Title: lipB – Octanoyltransferase in Pseudomonas aeruginosa

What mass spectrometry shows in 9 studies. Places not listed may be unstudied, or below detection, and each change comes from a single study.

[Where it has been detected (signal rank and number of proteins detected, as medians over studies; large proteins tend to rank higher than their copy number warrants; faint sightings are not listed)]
• cultured cells — #1800 of 2800 (9 studies, middle half 1300 to 1900)

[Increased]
• nutrient-replete growth vs 48 h nitrogen starvation, in Pseudomonas aeruginosa UCBPP-PA14 cells in MOPS minimal medium: 3.5-fold (n=4)

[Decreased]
• 24 h carbon starvation (after nitrogen starvation) vs 48 h nitrogen starvation, in Pseudomonas aeruginosa UCBPP-PA14 cells in MOPS minimal medium: 1.7-fold (n=4)